Title: RNA binding motif protein 39 (RBM39) in Canis lupus

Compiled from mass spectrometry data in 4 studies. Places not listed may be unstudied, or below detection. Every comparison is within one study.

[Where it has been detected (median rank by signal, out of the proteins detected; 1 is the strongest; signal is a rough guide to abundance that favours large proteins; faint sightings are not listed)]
• endothelial colony-forming cells — no. 1600 of 7200 (1 study)
• mammary tumor — no. 1200 of 2000 (1 study)

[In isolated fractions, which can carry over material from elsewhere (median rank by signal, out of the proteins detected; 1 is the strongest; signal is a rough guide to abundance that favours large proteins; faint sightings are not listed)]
• dog uterine stromal cells, extracellular vesicles — no. 610 of 2200 (1 study)
• jejunum, mucus — no. 1000 of 3500 (1 study)